Trim23, E3 ubiquitin-protein ligase TRIM23 in Rattus norvegicus

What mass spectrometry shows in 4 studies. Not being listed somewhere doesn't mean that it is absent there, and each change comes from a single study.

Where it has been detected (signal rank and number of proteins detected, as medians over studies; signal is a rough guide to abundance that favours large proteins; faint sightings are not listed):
hippocampus; #3200 of 6400 (2 studies, 3000 to 3500)

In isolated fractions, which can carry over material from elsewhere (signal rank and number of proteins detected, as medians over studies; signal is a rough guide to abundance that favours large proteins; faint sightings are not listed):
liver, microsomes; #710 of 5400 (1 study)

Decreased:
iE-DAP with CDX vs iE-DAP alone [rat alveolar macrophage NR8383 cells]: 2× (n=4)